Proteins in formalin-fixed paraffin-embedded human lung adenocarcinoma tissue (1 to 462 of 8781)

Archival formalin-fixed, paraffin-embedded lung adenocarcinoma tissue from patients was deparaffinized and its proteins extracted with hot SDS buffer. The proteins were then digested on suspension-trapping filters, labelled with isobaric TMTpro tags and measured by mass spectrometry. The tumours differed in clinical outcome and histological subtype, and all are pooled here.

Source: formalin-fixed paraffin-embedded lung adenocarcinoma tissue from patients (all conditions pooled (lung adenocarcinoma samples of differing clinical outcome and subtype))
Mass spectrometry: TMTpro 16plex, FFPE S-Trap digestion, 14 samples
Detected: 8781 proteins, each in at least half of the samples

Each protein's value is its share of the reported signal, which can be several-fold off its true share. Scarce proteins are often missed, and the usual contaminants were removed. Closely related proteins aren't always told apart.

ALB; 2.7%
H4C1; 2.7%
ACTB; 2.2%
VIM; 0.99%
GAPDH; 0.97%
ENO1; 0.77%
HBB; 0.66%
HBA1; 0.64%
KRT8; 0.48%
PGK1; 0.47%
HSPA5; 0.42%
ANXA2; 0.4%
MYH9; 0.38%
ALDOA; 0.37%
FTL; 0.36%
S100A6; 0.35%
DYNC1H1; 0.34%
HNRNPA2B1; 0.34%
LTF; 0.33%
EEF1A1; 0.33%
S100A9; 0.32%
FLNA; 0.32%
EEF2; 0.32%
P4HB; 0.32%
HSP90B1; 0.31%
ATP5F1A; 0.31%
RPS3; 0.31%
TKT; 0.31%
KRT18; 0.3%
PDIA3; 0.3%
VCP; 0.3%
TPI1; 0.29%
HNRNPM; 0.29%
HSPA8; 0.27%
NCL; 0.26%
HSPB1; 0.26%
S100A8; 0.25%
C3; 0.25%
TAGLN2; 0.25%
PFN1; 0.25%
IGHA1; 0.25%
CTSD; 0.25%
TF; 0.24%
GSTP1; 0.24%
PRKDC; 0.24%
GPI; 0.23%
H1-5; 0.22%
TLN1; 0.22%
AHNAK; 0.22%
LDHA; 0.22%
PPIA; 0.22%
ANXA5; 0.21%
HSP90AB1; 0.21%
RPS3A; 0.21%
KRT19; 0.21%
PRDX1; 0.21%
ATP5F1B; 0.21%
KRT7; 0.2%
YWHAZ; 0.2%
RPS9; 0.2%
MSN; 0.2%
PPIB; 0.2%
FASN; 0.18%
MPO; 0.18%
PRDX2; 0.18%
RPS18; 0.18%
CTSG; 0.17%
MDH2; 0.17%
TAGLN; 0.17%
LDHB; 0.16%
CALR; 0.16%
LCP1; 0.16%
FGA; 0.16%
ANXA1; 0.16%
RPL13; 0.16%
CLTC; 0.16%
SERPINA1; 0.16%
HSPD1; 0.16%
FGB; 0.16%
VCL; 0.15%
PDIA4; 0.15%
S100A4; 0.15%
IQGAP1; 0.15%
ANXA6; 0.15%
RACK1; 0.14%
UBA1; 0.14%
FBN1; 0.14%
CANX; 0.14%
RPL3; 0.14%
FLNB; 0.14%
RPS19; 0.14%
LGALS1; 0.14%
SND1; 0.13%
HSP90AA1; 0.13%
LYZ; 0.13%
APOA1; 0.13%
IGLC2; 0.13%
HPX; 0.13%
RPS13; 0.13%
TALDO1; 0.13%
MVP; 0.13%
HSPG2; 0.12%
YWHAE; 0.12%
H1-0; 0.12%
XRCC6; 0.12%
ACTN4; 0.12%
EEF1G; 0.12%
NAMPT; 0.12%
SFPQ; 0.12%
CFL1; 0.11%
XRCC5; 0.11%
RPS2; 0.11%
SRSF1; 0.11%
RPL31; 0.11%
TUBB; 0.11%
RPS16; 0.11%
RPSA; 0.11%
LTA4H; 0.11%
CORO1A; 0.11%
RPL4; 0.11%
RPS4X; 0.11%
COL6A1; 0.11%
PGD; 0.11%
STIP1; 0.11%
HSPA9; 0.1%
SERPINA3; 0.1%
PRDX6; 0.1%
RPL5; 0.1%
RPL23; 0.1%
HNRNPA3; 0.1%
RPS10; 0.1%
TGM2; 0.1%
RPL10A; 0.1%
ACLY; 0.1%
APCS; 0.1%
COL1A1; 0.1%
RPN1; 0.1%
RPS11; 0.1%
DPYSL2; 0.1%
RPL8; 0.1%
PDIA6; 0.1%
HSPA1A; 0.1%
PEBP1; 0.1%
ARHGDIB; 0.099%
CCT3; 0.099%
RPL23A; 0.097%
FGG; 0.097%
RPL11; 0.095%
COPA; 0.095%
DSP; 0.095%
MACROH2A1; 0.095%
NONO; 0.094%
ANXA4; 0.094%
EIF3A; 0.094%
RPL7; 0.094%
CCT2; 0.094%
WDR1; 0.094%
NPM1; 0.093%
PARK7; 0.092%
RPL15; 0.092%
HYOU1; 0.091%
EZR; 0.091%
PHB1; 0.091%
ACO2; 0.089%
EPHX1; 0.089%
CKAP4; 0.088%
CLIC1; 0.088%
YWHAQ; 0.088%
RPS25; 0.088%
RNF213; 0.088%
HDLBP; 0.087%
PRDX5; 0.087%
GDI2; 0.086%
VTN; 0.086%
DHX9; 0.086%
ANXA3; 0.085%
RPL7A; 0.085%
LAP3; 0.085%
TUFM; 0.084%
CAND1; 0.084%
SFTPB; 0.084%
HP; 0.084%
A2M; 0.083%
RPS28; 0.083%
RPL13A; 0.083%
RPL6; 0.082%
NAPSA; 0.082%
RPL18; 0.082%
RPS14; 0.082%
PLS3; 0.082%
ILF3; 0.081%
COL1A2; 0.081%
EPRS1; 0.081%
SELENBP1; 0.081%
SERPINC1; 0.081%
CCT8; 0.08%
ACTR3; 0.079%
PGAM1; 0.079%
VARS1; 0.079%
G6PD; 0.079%
RPS23; 0.079%
CCT5; 0.078%
CAPN1; 0.078%
CNDP2; 0.078%
ARPC2; 0.077%
SRSF7; 0.077%
RPL35A; 0.076%
UGP2; 0.076%
SERPINB1; 0.076%
PRPF8; 0.075%
NPEPPS; 0.074%
DARS1; 0.074%
LRPPRC; 0.074%
LMNB1; 0.073%
HADHA; 0.073%
DPYSL3; 0.073%
RPS15A; 0.073%
AARS1; 0.073%
SOD2; 0.072%
RPL10; 0.072%
CS; 0.072%
CAT; 0.072%
PGM1; 0.072%
GCN1; 0.071%
SNRNP200; 0.071%
CCT4; 0.071%
RPS8; 0.071%
THBS1; 0.071%
FTH1; 0.07%
RPS6; 0.07%
SHMT2; 0.07%
HK1; 0.07%
ALDH2; 0.07%
LMNB2; 0.069%
IGKV3-15; 0.069%
TGFBI; 0.069%
PHB2; 0.069%
COPB2; 0.069%
CP; 0.068%
COL12A1; 0.068%
ARPC5; 0.068%
MYOF; 0.068%
PARP1; 0.068%
HMGB1; 0.068%
LRP1; 0.068%
TYMP; 0.067%
GFPT1; 0.067%
MYL6; 0.067%
RAB11B; 0.066%
CEACAM6; 0.066%
RPL24; 0.066%
PA2G4; 0.065%
TRIM28; 0.065%
EIF4A1; 0.065%
APOB; 0.065%
CLU; 0.064%
APMAP; 0.063%
RPS7; 0.063%
HSD17B4; 0.063%
DDB1; 0.063%
ARHGDIA; 0.063%
STOM; 0.062%
GAA; 0.062%
RPL27A; 0.062%
DHX15; 0.062%
SERPINH1; 0.062%
SRSF3; 0.062%
SEPTIN2; 0.062%
IDH1; 0.062%
CBR1; 0.061%
ATP1A1; 0.061%
ITGB1; 0.061%
MUC5B; 0.061%
HUWE1; 0.061%
PFKP; 0.061%
PSME1; 0.06%
SAMHD1; 0.06%
HADHB; 0.06%
CAPG; 0.059%
RPL18A; 0.059%
MDH1; 0.059%
CAPN2; 0.059%
SDHA; 0.059%
RPL32; 0.059%
ATIC; 0.059%
HP1BP3; 0.058%
PSMA1; 0.058%
ASAH1; 0.058%
H1-2; 0.058%
F13A1; 0.057%
HSPA4; 0.057%
ACADVL; 0.057%
HNRNPUL2; 0.057%
NSF; 0.057%
RPL21; 0.057%
DDOST; 0.057%
AKR1A1; 0.056%
PYGB; 0.056%
STAT1; 0.056%
RPL12; 0.056%
ATP6V1A; 0.056%
RPS21; 0.056%
HNRNPL; 0.056%
HSPE1; 0.055%
DDX5; 0.055%
PDCD6IP; 0.055%
SEPTIN9; 0.055%
SF3B1; 0.055%
UGGT1; 0.055%
ARPC1B; 0.055%
RPL27; 0.055%
ANXA11; 0.055%
LGALS3BP; 0.055%
CTSB; 0.054%
ARF3; 0.054%
RPL28; 0.054%
ACTR2; 0.054%
RPL34; 0.054%
TCP1; 0.054%
RAB7A; 0.054%
WARS1; 0.054%
APOE; 0.054%
ECH1; 0.054%
EIF4A3; 0.054%
RPL36; 0.054%
SF3B3; 0.054%
TARS1; 0.054%
ITGB2; 0.053%
PSMC2; 0.053%
MATR3; 0.053%
ALDOC; 0.053%
MIF; 0.053%
EPPK1; 0.053%
RTCB; 0.052%
COTL1; 0.052%
PYGL; 0.052%
RPS24; 0.052%
RPL9; 0.052%
DDX17; 0.052%
ADAR; 0.052%
CPS1; 0.052%
AHCY; 0.052%
HDGF; 0.052%
GARS1; 0.052%
ARPC4; 0.052%
UBR4; 0.052%
APRT; 0.052%
COPB1; 0.052%
PSMA3; 0.051%
UQCRC2; 0.051%
APEX1; 0.051%
RAN; 0.051%
CORO1B; 0.051%
GC; 0.051%
RNH1; 0.05%
MYO1C; 0.05%
FH; 0.05%
RPS26; 0.05%
ADH5; 0.05%
RUVBL2; 0.05%
CTSZ; 0.05%
DLST; 0.049%
TPP1; 0.049%
PRKCSH; 0.049%
PSMD3; 0.049%
PPA1; 0.049%
LUM; 0.049%
BLVRB; 0.049%
UGDH; 0.049%
ALDH9A1; 0.049%
KPNB1; 0.049%
PSMD2; 0.048%
ETFB; 0.048%
IDH2; 0.048%
CSE1L; 0.048%
HNRNPF; 0.048%
TUBA4A; 0.048%
BCAP31; 0.047%
SOD1; 0.047%
MTHFD1; 0.047%
SF3B2; 0.047%
PRELP; 0.047%
VDAC1; 0.047%
DDX1; 0.047%
RCN1; 0.047%
ATP2A2; 0.047%
ARCN1; 0.047%
GSTO1; 0.047%
PSAP; 0.047%
TOP1; 0.047%
U2AF2; 0.046%
PSMC6; 0.046%
PKM; 0.046%
RPS17; 0.046%
CAPNS1; 0.045%
CYB5R3; 0.045%
SNRPB; 0.045%
CTNNA1; 0.045%
PSMB1; 0.045%
ITGAM; 0.045%
VDAC2; 0.045%
CCT7; 0.045%
H1-4; 0.045%
AK2; 0.044%
NNT; 0.044%
EIF2S1; 0.044%
RPL17; 0.044%
RPL19; 0.044%
RBMX; 0.044%
CA1; 0.044%
KTN1; 0.044%
ELANE; 0.043%
KCTD12; 0.043%
GPD2; 0.043%
PCBP1; 0.043%
FABP5; 0.043%
ILF2; 0.043%
TXN; 0.043%
S100A11; 0.043%
KHSRP; 0.043%
ETFA; 0.042%
TXNDC5; 0.042%
H1-3; 0.042%
PSMD1; 0.042%
TXNRD1; 0.042%
CTTN; 0.042%
SQOR; 0.042%
PPL; 0.042%
VPS35; 0.042%
HEXB; 0.042%
TPR; 0.042%
RPL35; 0.042%
FERMT3; 0.042%
PSMA7; 0.042%
YWHAH; 0.042%
HMGA1; 0.042%
ECHS1; 0.042%
GOT2; 0.042%
EIF3C; 0.041%
CNP; 0.041%
RPS5; 0.041%
COL14A1; 0.041%
TMED10; 0.041%
IARS1; 0.041%
YWHAG; 0.041%
XPO1; 0.041%
SRRM2; 0.041%
EFTUD2; 0.041%
HNRNPUL1; 0.041%
IGF2R; 0.041%
RNPEP; 0.041%
P62158, Calmodulin; 0.041%
GTF2I; 0.04%
PLG; 0.04%
RPLP0; 0.04%
TRAP1; 0.04%
GSS; 0.04%
ST13; 0.04%
MNDA; 0.04%
DDX46; 0.04%
CAD; 0.04%
TPSAB1; 0.04%

Blood and plasma proteins rank high: albumin, both haemoglobin chains, serotransferrin, complement C3 and immunoglobulin A heavy chain, as expected for a vascularized, blood-containing tissue. Keratins 8 and 18 mark the epithelial tumour cells, vimentin points to stroma, and lactotransferrin together with S100-A8 and S100-A9 suggests neutrophils or other inflammatory cells within the tumour.